## Zymomonas mobilis ZMO1589, TIR protein

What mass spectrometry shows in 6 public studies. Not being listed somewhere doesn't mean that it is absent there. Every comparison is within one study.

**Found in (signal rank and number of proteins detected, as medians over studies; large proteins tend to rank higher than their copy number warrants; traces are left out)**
cultured cells — rank 600 of 1500 (6 studies, 470 to 740)

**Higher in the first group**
0.15 M isobutanol vs untreated minimal medium, in Zymomonas mobilis ZM4 cultures grown anaerobically: 1.5x (n=4)

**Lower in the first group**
cellobiose-adapted growth vs glucose growth, in cell pellets of Zymomonas mobilis ZM4 expressing Caulobacter crescentus glycosyl hydrolase GH3: 4.5x (n=3)
cellobiose-adapted growth vs glucose growth, in extracellular fraction (culture supernatant) of Zymomonas mobilis ZM4 expressing Caulobacter crescentus glycosyl hydrolase GH3: 1.7x (n=3)
100% hydrolysate vs minimal medium, in Zymomonas mobilis ZM4 cultures grown anaerobically: 2.3x (n=3)